**Phosphatase Herzog (hzg) in Drosophila melanogaster [M9PFN0]**

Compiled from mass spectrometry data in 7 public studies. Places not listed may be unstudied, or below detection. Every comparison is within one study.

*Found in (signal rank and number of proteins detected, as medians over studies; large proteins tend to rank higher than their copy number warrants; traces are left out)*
- whole body; #2000 of 4900 (2 studies, 1900 to 2200)
- head; #2400 of 5300 (3 studies, 2200 to 2500)
- prepupa; #3000 of 6900 (1 study)

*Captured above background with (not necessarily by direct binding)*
- streptavidin pull-downs of biotinylated proteins from flies with pan-neuronal expression of TurboID-Rab2; active TurboID-Rab2 Q65L vs inactive TurboID-Rab2 S20N: 6.6× (n=4)

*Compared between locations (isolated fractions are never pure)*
- Drosophila melanogaster; jump muscle vs flight muscle: 1.3× higher (n=2)